## Proteins of Arabidopsis thaliana seedlings after 8 h of light versus dark-grown seedlings

Dark-grown three-day-old Arabidopsis thaliana Col-0 seedlings were exposed to continuous white light for 8 hours and compared with seedlings harvested before illumination. Whole seedlings were analysed by label-free mass spectrometry. In the dark, protochlorophyllide oxidoreductase (POR) accumulates in etioplasts and, once light arrives, converts protochlorophyllide to chlorophyllide to start chlorophyll formation.

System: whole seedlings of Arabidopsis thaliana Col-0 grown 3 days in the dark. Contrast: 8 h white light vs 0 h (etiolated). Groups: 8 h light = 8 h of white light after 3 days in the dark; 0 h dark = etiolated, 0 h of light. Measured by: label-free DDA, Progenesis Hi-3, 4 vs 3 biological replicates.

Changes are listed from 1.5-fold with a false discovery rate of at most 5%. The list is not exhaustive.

Of 5024 proteins tested, 71 were higher and 18 lower in “8 h light” than in “0 h dark”.

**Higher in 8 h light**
AT1G15820.1: 13x, 4/4 agree, q=0.0001; XTH22 (Xyloglucan endotransglucosylase/hydrolase protein 22) [Q38857]: 5.8x, 4/4 agree, q=0.02; CHS (Chalcone synthase) [P13114]: 5.4x, 4/4 agree, q=0.02; LHCB5 (Chlorophyll a-b binding protein CP26, chloroplastic) [Q9XF89]: 4.9x, 4/4 agree, q=0.0006; psaA (Photosystem I P700 chlorophyll a apoprotein A1) [P56766]: 4.7x, 4/4 agree, q=0.05; LHCB1.3 (Chlorophyll a-b binding protein 1, chloroplastic) [P04778]: 4.6x, 4/4 agree, q=0.0007; FLS1 (Flavonol synthase/flavanone 3-hydroxylase) [Q96330]: 4.3x, 4/4 agree, q=0.0006; ELIP2 (Early light-induced protein 2, chloroplastic) [Q94K66]: 4x, 4/4 agree, q=0.02.
psbA (Photosystem II protein D1) [P83755]: 3.9x, 4/4 agree, q=0.03; HEMA1/HEMA3 (Glutamyl-tRNA reductase 1, chloroplastic) [P42804]: 3.5x, 4/4 agree, q=0.02; At1g13930 (Nodulin-related protein 2) [Q9XI93]: 3.3x, 4/4 agree, q=0.02; CP1 (Calcium-binding protein CP1) [Q9FDX6]: 3.2x, 4/4 agree, q=0.01; UGT84A1/UGT84A3 (UDP-glycosyltransferase 84A1) [Q5XF20]: 3.1x, 4/4 agree, q=0.02; KAI2 (Probable esterase KAI2) [Q9SZU7]: 2.9x, 4/4 agree, q=0.05; At3g61870 (Plant/protein) [AT3G61870]: 2.8x, 4/4 agree, q=0.03; DXS (1-deoxy-D-xylulose-5-phosphate synthase, chloroplastic) [Q38854]: 2.8x, 4/4 agree, q=0.04.
ABCI21 (ABC transporter I family member 21) [Q9XF19]: 2.7x, 4/4 agree, q=0.02; PSAF (Photosystem I reaction center subunit III, chloroplastic) [Q9SHE8]: 2.5x, 4/4 agree, q=0.003; CEP3 (KDEL-tailed cysteine endopeptidase CEP3) [Q9STL5]: 2.5x, 4/4 agree, q=0.02; FTSH2 (ATP-dependent zinc metalloprotease FTSH 2, chloroplastic) [O80860]: 2.4x, 4/4 agree, q=0.003; psaD1 (Photosystem I reaction center subunit II-1, chloroplastic) [Q9S7H1]: 2.4x, 4/4 agree, q=0.004; XTH31 (Xyloglucan endotransglucosylase/hydrolase protein 31) [P93046]: 2.3x, 4/4 agree, q=0.04; psbL (Photosystem II reaction center protein L) [P60129]: 2.3x, 4/4 agree, q=0.03; CP12-2 (Calvin cycle protein CP12-2, chloroplastic) [Q9LZP9]: 2.3x, 4/4 agree, q=0.005.
PSBR (Photosystem II 10 kDa polypeptide, chloroplastic) [P27202]: 2.3x, 4/4 agree, q=0.02; AT2G23670.1: 2.3x, 4/4 agree, q=0.01; rpl16 (Large ribosomal subunit protein uL16c) [P56793]: 2.2x, 4/4 agree, q=0.01; CHLM (Magnesium protoporphyrin IX methyltransferase, chloroplastic) [Q9SW18]: 2.1x, 4/4 agree, q=0.004; PMI1 (Protein PLASTID MOVEMENT IMPAIRED 1) [Q9C8E6]: 2.1x, 4/4 agree, q=0.03; RCA (Ribulose bisphosphate carboxylase/oxygenase activase, chloroplastic) [P10896]: 2.1x, 4/4 agree, q=0.008; RPS6 (Small ribosomal subunit protein bS6c) [Q8VY91]: 2.1x, 4/4 agree, q=0.03; TIC62 (Protein TIC 62, chloroplastic) [Q8H0U5]: 2x, 4/4 agree, q=0.03.
PSBO1 (Oxygen-evolving enhancer protein 1-1, chloroplastic) [P23321]: 2x, 4/4 agree, q=0.004; CHLH (Magnesium-chelatase subunit ChlH, chloroplastic) [Q9FNB0]: 2x, 4/4 agree, q=0.03; RBCS-1A (Ribulose bisphosphate carboxylase small subunit 1A, chloroplastic) [P10795]: 2x, 4/4 agree, q=0.02; PSBP1 (Oxygen-evolving enhancer protein 2-1, chloroplastic) [Q42029]: 1.9x, 4/4 agree, q=0.005; PSBQ2 (Oxygen-evolving enhancer protein 3-2, chloroplastic) [Q41932]: 1.9x, 4/4 agree, q=0.004; PSAE1 (Photosystem I reaction center subunit IV A, chloroplastic) [Q9S831]: 1.9x, 4/4 agree, q=0.04; PSBO2 (Oxygen-evolving enhancer protein 1-2, chloroplastic) [Q9S841]: 1.9x, 4/4 agree, q=0.005; CPEFG (Elongation factor G, chloroplastic) [Q9SI75]: 1.8x, 4/4 agree, q=0.008.
psbB (Photosystem II CP47 reaction center protein) [P56777]: 1.8x, 4/4 agree, q=0.006; RH3 (DEAD-box ATP-dependent RNA helicase 3, chloroplastic) [Q8L7S8]: 1.8x, 4/4 agree, q=0.007; BCA2 (Beta carbonic anhydrase 2, chloroplastic) [P42737]: 1.8x, 4/4 agree, q=0.02; LHCA3 (Photosystem I chlorophyll a/b-binding protein 3-1, chloroplastic) [Q9SY97]: 1.8x, 4/4 agree, q=0.03; AT3G11450.1: 1.8x, 4/4 agree, q=0.04; At5g24490 (30S ribosomal protein) [AT5G24490]: 1.8x, 4/4 agree, q=0.03; HSP70-8 (Heat shock 70 kDa protein 8) [Q9SKY8]: 1.8x, 4/4 agree, q=0.03; rbcL (Ribulose bisphosphate carboxylase large chain) [O03042]: 1.8x, 4/4 agree, q=0.03.
PSBS (Photosystem II 22 kDa protein, chloroplastic) [Q9XF91]: 1.8x, 4/4 agree, q=0.008; GSL-OH (Probable 2-oxoacid dependent dioxygenase) [Q9SKK4]: 1.7x, 4/4 agree, q=0.01; CITRX (Thioredoxin-like protein CITRX, chloroplastic) [Q9M7X9]: 1.7x, 4/4 agree, q=0.04; FBA1 (Fructose-bisphosphate aldolase 1, chloroplastic) [Q9SJU4]: 1.7x, 4/4 agree, q=0.03; FTSH5 (ATP-dependent zinc metalloprotease FTSH 5, chloroplastic) [Q9FH02]: 1.7x, 4/4 agree, q=0.01; CSP41B (Chloroplast stem-loop binding protein of 41 kDa b, chloroplastic) [Q9SA52]: 1.7x, 4/4 agree, q=0.01; psbD (Photosystem II D2 protein) [P56761]: 1.7x, 4/4 agree, q=0.007; FTRA2 (Ferredoxin-thioredoxin reductase subunit A2, chloroplastic) [Q8LBP6]: 1.7x, 4/4 agree, q=0.03.
CHLI2 (Magnesium-chelatase subunit ChlI-2, chloroplastic) [Q5XF33]: 1.7x, 4/4 agree, q=0.02; petC (Cytochrome b6-f complex iron-sulfur subunit, chloroplastic) [Q9ZR03]: 1.7x, 4/4 agree, q=0.03; rpl14 (Large ribosomal subunit protein uL14c) [P56792]: 1.6x, 4/4 agree, q=0.05; HEME1 (Uroporphyrinogen decarboxylase 1, chloroplastic) [Q93ZB6]: 1.6x, 4/4 agree, q=0.05; AT2G37970.1: 1.6x, 4/4 agree, q=0.01; CXE5/CXE3 (Probable carboxylesterase 5) [Q9FX94]: 1.6x, 4/4 agree, q=0.01; GAPA1 (Glyceraldehyde-3-phosphate dehydrogenase GAPA1, chloroplastic) [P25856]: 1.6x, 4/4 agree, q=0.02; FBA2 (Fructose-bisphosphate aldolase 2, chloroplastic) [Q944G9]: 1.6x, 4/4 agree, q=0.03.
TUFA (Elongation factor Tu, chloroplastic) [P17745]: 1.6x, 4/4 agree, q=0.03; ATPC1 (ATP synthase gamma chain 1, chloroplastic) [Q01908]: 1.6x, 4/4 agree, q=0.02; PDX11 (Pyridoxal 5'-phosphate synthase subunit PDX1.1) [O80448]: 1.6x, 4/4 agree, q=0.02; REC2 (Protein REDUCED CHLOROPLAST COVERAGE 2) [F4JKH6]: 1.5x, 4/4 agree, q=0.05; CBBY (CBBY-like protein) [Q94K71]: 1.5x, 4/4 agree, q=0.03; ATPD (ATP synthase subunit delta, chloroplastic) [Q9SSS9]: 1.5x, 4/4 agree, q=0.04; RPL18 (Large ribosomal subunit protein uL18c) [Q9SX68]: 1.5x, 4/4 agree, q=0.03.

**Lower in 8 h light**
CRY2 (Cryptochrome-2) [Q96524]: 11x, 4/4 agree, q=0.0006; DRM1 (Dormancy-associated protein 1) [B9DGG8]: 10x, 4/4 agree, q=0.0006; PORA (Protochlorophyllide reductase A, chloroplastic) [Q42536]: 7.2x, 4/4 agree, q=0.0006; At5g44440 (Berberine bridge enzyme-like 28) [Q9FI21]: 5.7x, 4/4 agree, q=0.02; MSRB9 (Peptide methionine sulfoxide reductase B9) [Q84JT6]: 5.4x, 4/4 agree, q=0.0008; ERD15 (Protein EARLY RESPONSIVE TO DEHYDRATION 15) [Q39096]: 3.6x, 4/4 agree, q=0.02; MIOX2 (Inositol oxygenase 2) [O82200]: 3.5x, 4/4 agree, q=0.02; At5g13260 (Coiled-coil domain-containing protein SCD2) [AT5G13260]: 2.1x, 4/4 agree, q=0.02; GRP3S (Glycine-rich protein 3 short isoform) [Q9ZSJ6]: 2.1x, 4/4 agree, q=0.02; MEE14 (CCG-binding protein 1) [Q9XIM0]: 2x, 4/4 agree, q=0.04; DRT100 (DNA damage-repair/toleration protein DRT100) [Q00874]: 1.9x, 4/4 agree, q=0.007.
GDPD2 (Glycerophosphodiester phosphodiesterase GDPD2) [Q9FLM1]: 1.9x, 4/4 agree, q=0.03; At3g10020 (Plant/protein) [AT3G10020]: 1.8x, 4/4 agree, q=0.04; MGL (Methionine gamma-lyase) [Q9SGU9]: 1.8x, 4/4 agree, q=0.05; At1g77330 (1-aminocyclopropane-1-carboxylate oxidase 5) [Q0WPW4]: 1.7x, 4/4 agree, q=0.05; NPF6.3 (Protein NRT1/ PTR FAMILY 6.3) [Q05085]: 1.7x, 4/4 agree, q=0.05; PATL5 (Patellin-5) [Q9M0R2]: 1.6x, 4/4 agree, q=0.03; ABCB19 (ABC transporter B family member 19) [Q9LJX0]: 1.6x, 4/4 agree, q=0.04.

Early light-induced protein ELIP2, light-harvesting proteins and the chlorophyll-synthesis enzymes glutamyl-tRNA reductase and Mg-protoporphyrin methyltransferase increase, alongside the flavonoid enzymes chalcone synthase and flavonol synthase. PORA, the dark-accumulated POR isoform, falls, as do cryptochrome-2 and the dormancy-associated protein DRM1.